Macaca mulatta YWHAB 14-3-3 protein beta/alpha

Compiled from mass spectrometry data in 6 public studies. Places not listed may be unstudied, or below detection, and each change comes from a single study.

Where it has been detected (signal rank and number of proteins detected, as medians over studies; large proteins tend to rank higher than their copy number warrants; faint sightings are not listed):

• frontal pole  #110 of 6000 (1 study)
• superior temporal gyrus  #120 of 6000 (1 study)
• hippocampus  #120 of 5800 (1 study)
• supramarginal gyrus  #120 of 6200 (1 study)
• hypothalamus  #130 of 6100 (1 study)
• spleen  #140 of 6400 (1 study)
• entorhinal cortex  #75 of 1300 (1 study)
• dorsolateral prefrontal cortex  #73 of 1100 (1 study)
• thymus  #190 of 6800 (1 study)
• primary visual cortex  #81 of 1200 (1 study)
• duodenum  #220 of 5900 (1 study)
• adrenal gland  #250 of 7100 (1 study)
• kidney  #230 of 5900 (1 study)
• ileocecum  #250 of 5300 (1 study)
• uterus  #240 of 4800 (1 study)
• pituitary gland  #360 of 7200 (1 study)
• stomach  #350 of 6600 (1 study)
• carotid artery  #310 of 4500 (1 study)
• ovary  #330 of 4400 (1 study)
• lung  #390 of 6200 (1 study)
• thyroid gland  #360 of 5000 (1 study)
• cecum  #430 of 6500 (1 study)
• liver  #380 of 4900 (1 study)
• femoral vein  #310 of 3300 (1 study)
• fallopian tube  #450 of 6400 (1 study)
• aortic arch  #400 of 4800 (1 study)
• femoral artery  #380 of 3500 (1 study)
• pancreas  #540 of 5300 (1 study)
• facial skin  #440 of 3400 (1 study)
• skeletal muscle  #440 of 2000 (1 study)
• heart  #870 of 3300 (1 study)
• cerebrospinal fluid  #520 of 750 (1 study)
• seminal plasma  #820 of 1600 (1 study)
• skin of back  #3500 of 5300 (1 study)

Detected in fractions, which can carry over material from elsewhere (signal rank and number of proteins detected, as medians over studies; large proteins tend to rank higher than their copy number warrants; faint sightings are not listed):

• prefrontal cortex, heat-stable fraction  #250 of 1200 (1 study)

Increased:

• gestation day 110 vs day 85, in albumin-depleted amniotic fluid from pregnant rhesus macaques: 1.4-fold (n=7)